# rps3 (Small ribosomal subunit protein uS3) in Schizosaccharomyces pombe

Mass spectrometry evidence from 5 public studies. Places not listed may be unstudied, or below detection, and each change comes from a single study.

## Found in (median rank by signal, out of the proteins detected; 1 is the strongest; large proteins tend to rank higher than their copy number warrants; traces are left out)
cultured cells	rank 37 of 1800 (4 studies, 33 to 480)

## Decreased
phosphate-free medium for 4 h vs before starvation [Schizosaccharomyces pombe whole-cell lysates]: 1.4×
phosphate-free medium for 8 h vs before starvation [Schizosaccharomyces pombe whole-cell lysates]: 2.5×
phosphate-free medium for 12 h vs before starvation [Schizosaccharomyces pombe whole-cell lysates]: 3.1×
phosphate-free medium for 24 h vs before starvation [Schizosaccharomyces pombe whole-cell lysates]: 4.2×